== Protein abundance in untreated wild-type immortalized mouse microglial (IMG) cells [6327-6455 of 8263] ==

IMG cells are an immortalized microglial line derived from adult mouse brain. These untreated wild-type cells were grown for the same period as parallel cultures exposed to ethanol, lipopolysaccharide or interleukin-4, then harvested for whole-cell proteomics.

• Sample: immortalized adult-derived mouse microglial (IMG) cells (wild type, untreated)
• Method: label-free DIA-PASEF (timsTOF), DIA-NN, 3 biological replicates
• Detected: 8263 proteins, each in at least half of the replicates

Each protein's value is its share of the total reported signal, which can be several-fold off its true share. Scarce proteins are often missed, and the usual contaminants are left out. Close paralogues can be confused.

{"rank": 6327, "symbol": "Apbb2", "protein_name": "Amyloid beta precursor protein binding family B member 2", "share (ppm)": 12, "found_in": "3/3"}
{"rank": 6328, "symbol": "Lrr1", "protein_name": "Leucine-rich repeat protein 1", "share (ppm)": 12, "found_in": "3/3"}
{"rank": 6329, "symbol": "Poc5", "protein_name": "Centrosomal protein POC5", "share (ppm)": 12, "found_in": "3/3"}
{"rank": 6330, "symbol": "Brms1", "protein_name": "Breast cancer metastasis-suppressor 1 homolog", "share (ppm)": 12, "found_in": "3/3"}
{"rank": 6331, "symbol": "Cd33", "protein_name": "Myeloid cell surface antigen CD33", "share (ppm)": 12, "found_in": "3/3"}
{"rank": 6332, "symbol": "Kansl1", "protein_name": "KAT8 regulatory NSL complex subunit 1", "share (ppm)": 12, "found_in": "3/3"}
{"rank": 6333, "symbol": "Znf609", "protein_name": "Zinc finger protein 609", "share (ppm)": 12, "found_in": "3/3"}
{"rank": 6334, "symbol": "Phf19", "protein_name": "PHD finger protein 19", "share (ppm)": 12, "found_in": "3/3"}
{"rank": 6335, "symbol": "Pgap2", "protein_name": "Acyltransferase PGAP2", "share (ppm)": 12, "found_in": "3/3"}
{"rank": 6336, "symbol": "Pi4k2b", "protein_name": "Phosphatidylinositol 4-kinase type 2-beta", "share (ppm)": 12, "found_in": "3/3"}
{"rank": 6337, "symbol": "Fam219a", "protein_name": "Protein FAM219A", "share (ppm)": 12, "found_in": "3/3"}
{"rank": 6338, "symbol": "Znf830", "protein_name": "Zinc finger protein 830", "share (ppm)": 12, "found_in": "3/3"}
{"rank": 6339, "symbol": "Ptgir", "protein_name": "Prostacyclin receptor", "share (ppm)": 12, "found_in": "3/3"}
{"rank": 6340, "symbol": "Tubgcp5", "protein_name": "Gamma-tubulin complex component 5", "share (ppm)": 12, "found_in": "3/3"}
{"rank": 6341, "symbol": "Fgd1", "protein_name": "FYVE, RhoGEF and PH domain-containing protein 1", "share (ppm)": 12, "found_in": "2/3"}
{"rank": 6342, "symbol": "Thap11", "protein_name": "THAP domain-containing protein 11", "share (ppm)": 12, "found_in": "3/3"}
{"rank": 6343, "symbol": "Gkap1", "protein_name": "G kinase-anchoring protein 1", "share (ppm)": 12, "found_in": "3/3"}
{"rank": 6344, "symbol": "Cry1", "protein_name": "Cryptochrome-1", "share (ppm)": 12, "found_in": "3/3"}
{"rank": 6345, "symbol": "Slc25a46", "protein_name": "Mitochondrial outer membrane protein SLC25A46", "share (ppm)": 12, "found_in": "3/3"}
{"rank": 6346, "symbol": "Fam151b", "protein_name": "Protein FAM151B", "share (ppm)": 12, "found_in": "3/3"}
{"rank": 6347, "symbol": "Pex12", "protein_name": "Peroxisome assembly protein 12", "share (ppm)": 12, "found_in": "3/3"}
{"rank": 6348, "symbol": "Q91WD4", "protein_name": "UPF0415 protein C7orf25 homolog", "share (ppm)": 12, "found_in": "3/3"}
{"rank": 6349, "symbol": "Cnrip1", "protein_name": "CB1 cannabinoid receptor-interacting protein 1", "share (ppm)": 12, "found_in": "3/3"}
{"rank": 6350, "symbol": "Pcgf2", "protein_name": "Polycomb group RING finger protein 2", "share (ppm)": 12, "found_in": "3/3"}
{"rank": 6351, "symbol": "Slfn8", "protein_name": "Schlafen family member 8", "share (ppm)": 12, "found_in": "3/3"}
{"rank": 6352, "symbol": "Slc38a9", "protein_name": "Neutral amino acid transporter 9", "share (ppm)": 12, "found_in": "3/3"}
{"rank": 6353, "symbol": "Ccnt2", "protein_name": "Cyclin-T2", "share (ppm)": 12, "found_in": "3/3"}
{"rank": 6354, "symbol": "Nsmce4a", "protein_name": "Non-structural maintenance of chromosomes element 4", "share (ppm)": 12, "found_in": "3/3"}
{"rank": 6355, "symbol": "Ndst1", "protein_name": "Bifunctional heparan sulfate N-deacetylase/N-sulfotransferase 1", "share (ppm)": 12, "found_in": "3/3"}
{"rank": 6356, "symbol": "St14", "protein_name": "Suppressor of tumorigenicity 14 protein homolog", "share (ppm)": 12, "found_in": "3/3"}
{"rank": 6357, "symbol": "Sirt6", "protein_name": "NAD-dependent protein deacylase sirtuin-6", "share (ppm)": 12, "found_in": "3/3"}
{"rank": 6358, "symbol": "Zfp869", "protein_name": "Zinc finger protein 869", "share (ppm)": 12, "found_in": "3/3"}
{"rank": 6359, "symbol": "Gpr180", "protein_name": "Integral membrane protein GPR180", "share (ppm)": 12, "found_in": "3/3"}
{"rank": 6360, "symbol": "Sh2d3c", "protein_name": "SH2 domain-containing protein 3C", "share (ppm)": 12, "found_in": "3/3"}
{"rank": 6361, "symbol": "Det1", "protein_name": "DET1 homolog", "share (ppm)": 12, "found_in": "3/3"}
{"rank": 6362, "symbol": "Tspan7", "protein_name": "Tetraspanin-7", "share (ppm)": 12, "found_in": "3/3"}
{"rank": 6363, "symbol": "Desi2", "protein_name": "Deubiquitinase DESI2", "share (ppm)": 12, "found_in": "3/3"}
{"rank": 6364, "symbol": "Sharpin", "protein_name": "Sharpin", "share (ppm)": 12, "found_in": "3/3"}
{"rank": 6365, "symbol": "Pign", "protein_name": "GPI ethanolamine phosphate transferase 1", "share (ppm)": 12, "found_in": "3/3"}
{"rank": 6366, "symbol": "Cd300ld3", "protein_name": "CMRF35-like molecule 3", "share (ppm)": 12, "found_in": "3/3"}
{"rank": 6367, "symbol": "Rpp21", "protein_name": "Ribonuclease P protein subunit p21", "share (ppm)": 12, "found_in": "3/3"}
{"rank": 6368, "symbol": "Yeats4", "protein_name": "YEATS domain-containing protein 4", "share (ppm)": 12, "found_in": "3/3"}
{"rank": 6369, "symbol": "Rassf1", "protein_name": "Ras association domain-containing protein 1", "share (ppm)": 12, "found_in": "3/3"}
{"rank": 6370, "symbol": "Zfp747", "protein_name": "Zinc finger protein 747", "share (ppm)": 12, "found_in": "3/3"}
{"rank": 6371, "symbol": "Trit1", "protein_name": "tRNA dimethylallyltransferase", "share (ppm)": 12, "found_in": "3/3"}
{"rank": 6372, "symbol": "Gm2007", "protein_name": "Novel KRAB box and zinc finger, C2H2 type domain containing protein", "share (ppm)": 12, "found_in": "3/3"}
{"rank": 6373, "symbol": "Wdr83", "protein_name": "WD repeat domain-containing protein 83", "share (ppm)": 12, "found_in": "3/3"}
{"rank": 6374, "symbol": "Btd", "protein_name": "Biotinidase", "share (ppm)": 12, "found_in": "3/3"}
{"rank": 6375, "symbol": "Sp100", "protein_name": "Nuclear autoantigen Sp-100", "share (ppm)": 12, "found_in": "3/3"}
{"rank": 6376, "symbol": "Zfp217", "protein_name": "Zinc finger protein 217", "share (ppm)": 12, "found_in": "3/3"}
{"rank": 6377, "symbol": "Minpp1", "protein_name": "Multiple inositol polyphosphate phosphatase 1", "share (ppm)": 12, "found_in": "3/3"}
{"rank": 6378, "symbol": "Tcf3", "protein_name": "Transcription factor E2-alpha", "share (ppm)": 12, "found_in": "3/3"}
{"rank": 6379, "symbol": "Ttl", "protein_name": "Tubulin--tyrosine ligase", "share (ppm)": 12, "found_in": "3/3"}
{"rank": 6380, "symbol": "Ngly1", "protein_name": "Peptide-N(4)-(N-acetyl-beta-glucosaminyl)asparagine amidase", "share (ppm)": 12, "found_in": "3/3"}
{"rank": 6381, "symbol": "Epg5", "protein_name": "Ectopic P granules protein 5 homolog", "share (ppm)": 12, "found_in": "3/3"}
{"rank": 6382, "symbol": "Rap1gds1", "protein_name": "Rap1 GTPase-GDP dissociation stimulator 1", "share (ppm)": 12, "found_in": "3/3"}
{"rank": 6383, "symbol": "Amd2/Amd1", "protein_name": "S-adenosylmethionine decarboxylase proenzyme 2", "share (ppm)": 12, "found_in": "3/3"}
{"rank": 6384, "symbol": "Grpel2", "protein_name": "GrpE protein homolog 2, mitochondrial", "share (ppm)": 12, "found_in": "3/3"}
{"rank": 6385, "symbol": "Wdr90", "protein_name": "WD repeat-containing protein 90", "share (ppm)": 12, "found_in": "3/3"}
{"rank": 6386, "symbol": "Tcf12", "protein_name": "Transcription factor 12", "share (ppm)": 12, "found_in": "3/3"}
{"rank": 6387, "symbol": "Pigo", "protein_name": "GPI ethanolamine phosphate transferase 3, catalytic subunit", "share (ppm)": 12, "found_in": "3/3"}
{"rank": 6388, "symbol": "Kmt5c", "protein_name": "Histone-lysine N-methyltransferase KMT5C", "share (ppm)": 12, "found_in": "3/3"}
{"rank": 6389, "symbol": "Pomgnt1", "protein_name": "Protein O-linked-mannose beta-1,2-N-acetylglucosaminyltransferase 1", "share (ppm)": 12, "found_in": "3/3"}
{"rank": 6390, "symbol": "Cstf2t", "protein_name": "Cleavage stimulation factor subunit 2 tau variant", "share (ppm)": 12, "found_in": "3/3"}
{"rank": 6391, "symbol": "Ubn1", "protein_name": "Ubinuclein-1", "share (ppm)": 12, "found_in": "3/3"}
{"rank": 6392, "symbol": "Fuca2", "protein_name": "Plasma alpha-L-fucosidase", "share (ppm)": 12, "found_in": "3/3"}
{"rank": 6393, "symbol": "Phf20l1", "protein_name": "PHD finger protein 20-like protein 1", "share (ppm)": 12, "found_in": "3/3"}
{"rank": 6394, "symbol": "Pir", "protein_name": "Pirin", "share (ppm)": 12, "found_in": "3/3"}
{"rank": 6395, "symbol": "Fzr1", "protein_name": "Fizzy-related protein homolog", "share (ppm)": 12, "found_in": "3/3"}
{"rank": 6396, "symbol": "C1galt1c1", "protein_name": "C1GALT1-specific chaperone 1", "share (ppm)": 12, "found_in": "3/3"}
{"rank": 6397, "symbol": "Tars3", "protein_name": "Threonine--tRNA ligase 2, cytoplasmic", "share (ppm)": 12, "found_in": "3/3"}
{"rank": 6398, "symbol": "Aggf1", "protein_name": "Angiogenic factor with G patch and FHA domains 1", "share (ppm)": 12, "found_in": "3/3"}
{"rank": 6399, "symbol": "Lst1", "protein_name": "Leukocyte-specific transcript 1 protein", "share (ppm)": 12, "found_in": "3/3"}
{"rank": 6400, "symbol": "Irak3", "protein_name": "Interleukin-1 receptor-associated kinase 3", "share (ppm)": 12, "found_in": "3/3"}
{"rank": 6401, "symbol": "Senp7", "protein_name": "Sentrin-specific protease 7", "share (ppm)": 12, "found_in": "3/3"}
{"rank": 6402, "symbol": "Bahd1", "protein_name": "Bromo adjacent homology domain-containing 1 protein", "share (ppm)": 12, "found_in": "3/3"}
{"rank": 6403, "symbol": "Tubb3", "protein_name": "Tubulin beta-3 chain", "share (ppm)": 12, "found_in": "2/3"}
{"rank": 6404, "symbol": "Tnrc18", "protein_name": "Trinucleotide repeat-containing gene 18 protein", "share (ppm)": 12, "found_in": "3/3"}
{"rank": 6405, "symbol": "Desi1", "protein_name": "Desumoylating isopeptidase 1", "share (ppm)": 12, "found_in": "3/3"}
{"rank": 6406, "symbol": "Mocs2", "protein_name": "Molybdopterin synthase catalytic subunit", "share (ppm)": 12, "found_in": "3/3"}
{"rank": 6407, "symbol": "Atg14", "protein_name": "Beclin 1-associated autophagy-related key regulator", "share (ppm)": 12, "found_in": "3/3"}
{"rank": 6408, "symbol": "Herc6", "protein_name": "E3 ISG15--protein ligase Herc6", "share (ppm)": 12, "found_in": "3/3"}
{"rank": 6409, "symbol": "Tet2", "protein_name": "Methylcytosine dioxygenase TET2", "share (ppm)": 12, "found_in": "3/3"}
{"rank": 6410, "symbol": "Amacr", "protein_name": "Alpha-methylacyl-CoA racemase", "share (ppm)": 12, "found_in": "3/3"}
{"rank": 6411, "symbol": "Ing2", "protein_name": "Inhibitor of growth protein 2", "share (ppm)": 12, "found_in": "3/3"}
{"rank": 6412, "symbol": "Rfwd3", "protein_name": "E3 ubiquitin-protein ligase RFWD3", "share (ppm)": 12, "found_in": "3/3"}
{"rank": 6413, "symbol": "Daam1", "protein_name": "Disheveled-associated activator of morphogenesis 1", "share (ppm)": 12, "found_in": "3/3"}
{"rank": 6414, "symbol": "Ugcg", "protein_name": "Ceramide glucosyltransferase", "share (ppm)": 12, "found_in": "3/3"}
{"rank": 6415, "symbol": "Sirt4", "protein_name": "NAD-dependent protein lipoamidase sirtuin-4, mitochondrial", "share (ppm)": 12, "found_in": "3/3"}
{"rank": 6416, "symbol": "Neil3", "protein_name": "Endonuclease 8-like 3", "share (ppm)": 12, "found_in": "3/3"}
{"rank": 6417, "symbol": "Pag1", "protein_name": "Phosphoprotein associated with glycosphingolipid-enriched microdomains 1", "share (ppm)": 12, "found_in": "3/3"}
{"rank": 6418, "symbol": "Rnf41", "protein_name": "E3 ubiquitin-protein ligase NRDP1", "share (ppm)": 12, "found_in": "3/3"}
{"rank": 6419, "symbol": "Tm2d3", "protein_name": "TM2 domain-containing protein 3", "share (ppm)": 12, "found_in": "3/3"}
{"rank": 6420, "symbol": "Plpp5", "protein_name": "Phospholipid phosphatase 5", "share (ppm)": 12, "found_in": "3/3"}
{"rank": 6421, "symbol": "Gtpbp8", "protein_name": "GTP-binding protein 8", "share (ppm)": 12, "found_in": "3/3"}
{"rank": 6422, "symbol": "Ptpro", "protein_name": "Receptor-type tyrosine-protein phosphatase O", "share (ppm)": 12, "found_in": "3/3"}
{"rank": 6423, "symbol": "Klhl11", "protein_name": "Kelch-like protein 11", "share (ppm)": 12, "found_in": "3/3"}
{"rank": 6424, "symbol": "Trir", "protein_name": "Telomerase RNA component interacting RNase", "share (ppm)": 12, "found_in": "3/3"}
{"rank": 6425, "symbol": "Maged2", "protein_name": "MAGE family member D2", "share (ppm)": 12, "found_in": "3/3"}
{"rank": 6426, "symbol": "Mtif3", "protein_name": "Translation initiation factor IF-3, mitochondrial", "share (ppm)": 12, "found_in": "3/3"}
{"rank": 6427, "symbol": "Ap5b1", "protein_name": "AP-5 complex subunit beta-1", "share (ppm)": 11, "found_in": "3/3"}
{"rank": 6428, "symbol": "Ip6k1", "protein_name": "Inositol hexakisphosphate kinase 1", "share (ppm)": 11, "found_in": "3/3"}
{"rank": 6429, "symbol": "Dgkd", "protein_name": "Diacylglycerol kinase delta", "share (ppm)": 11, "found_in": "3/3"}
{"rank": 6430, "symbol": "Stk38l", "protein_name": "Serine/threonine-protein kinase 38-like", "share (ppm)": 11, "found_in": "3/3"}
{"rank": 6431, "symbol": "Sec14l1", "protein_name": "SEC14-like protein 1", "share (ppm)": 11, "found_in": "3/3"}
{"rank": 6432, "symbol": "Znf431", "protein_name": "Zinc finger protein 431", "share (ppm)": 11, "found_in": "3/3"}
{"rank": 6433, "symbol": "Tsr3", "protein_name": "18S rRNA aminocarboxypropyltransferase", "share (ppm)": 11, "found_in": "3/3"}
{"rank": 6434, "symbol": "Eno2", "protein_name": "Gamma-enolase", "share (ppm)": 11, "found_in": "3/3"}
{"rank": 6435, "symbol": "Slc9a8", "protein_name": "Sodium/hydrogen exchanger 8", "share (ppm)": 11, "found_in": "3/3"}
{"rank": 6436, "symbol": "Ing4", "protein_name": "Inhibitor of growth protein 4", "share (ppm)": 11, "found_in": "3/3"}
{"rank": 6437, "symbol": "Tet3", "protein_name": "Methylcytosine dioxygenase TET3", "share (ppm)": 11, "found_in": "3/3"}
{"rank": 6438, "symbol": "Jun", "protein_name": "Transcription factor Jun", "share (ppm)": 11, "found_in": "3/3"}
{"rank": 6439, "symbol": "Crocc", "protein_name": "Rootletin", "share (ppm)": 11, "found_in": "3/3"}
{"rank": 6440, "symbol": "Nlrp1a", "protein_name": "NACHT, LRR and PYD domains-containing protein 1a", "share (ppm)": 11, "found_in": "3/3"}
{"rank": 6441, "symbol": "Fkbp7", "protein_name": "Peptidyl-prolyl cis-trans isomerase FKBP7", "share (ppm)": 11, "found_in": "3/3"}
{"rank": 6442, "symbol": "Aff1", "protein_name": "AF4/FMR2 family member 1", "share (ppm)": 11, "found_in": "3/3"}
{"rank": 6443, "symbol": "Entpd4", "protein_name": "Ectonucleoside triphosphate diphosphohydrolase 4", "share (ppm)": 11, "found_in": "3/3"}
{"rank": 6444, "symbol": "Lrp6", "protein_name": "Low-density lipoprotein receptor-related protein 6", "share (ppm)": 11, "found_in": "3/3"}
{"rank": 6445, "symbol": "Gpbp1", "protein_name": "Vasculin", "share (ppm)": 11, "found_in": "3/3"}
{"rank": 6446, "symbol": "Tti2", "protein_name": "TELO2-interacting protein 2", "share (ppm)": 11, "found_in": "3/3"}
{"rank": 6447, "symbol": "Coa3", "protein_name": "Cytochrome c oxidase assembly factor 3 homolog, mitochondrial", "share (ppm)": 11, "found_in": "2/3"}
{"rank": 6448, "symbol": "Klhdc2", "protein_name": "Kelch domain-containing protein 2", "share (ppm)": 11, "found_in": "3/3"}
{"rank": 6449, "symbol": "Cdk5rap1", "protein_name": "Mitochondrial tRNA methylthiotransferase CDK5RAP1", "share (ppm)": 11, "found_in": "3/3"}
{"rank": 6450, "symbol": "Rabl2", "protein_name": "Rab-like protein 2A", "share (ppm)": 11, "found_in": "3/3"}
{"rank": 6451, "symbol": "Kif21a", "protein_name": "Kinesin-like protein KIF21A", "share (ppm)": 11, "found_in": "3/3"}
{"rank": 6452, "symbol": "Jmy", "protein_name": "Junction-mediating and -regulatory protein", "share (ppm)": 11, "found_in": "3/3"}
{"rank": 6453, "symbol": "Vma12", "protein_name": "Vacuolar ATPase assembly protein VMA12", "share (ppm)": 11, "found_in": "3/3"}
{"rank": 6454, "symbol": "Tpst2", "protein_name": "Protein-tyrosine sulfotransferase 2", "share (ppm)": 11, "found_in": "3/3"}
{"rank": 6455, "symbol": "Abi2", "protein_name": "Abl interactor 2", "share (ppm)": 11, "found_in": "3/3"}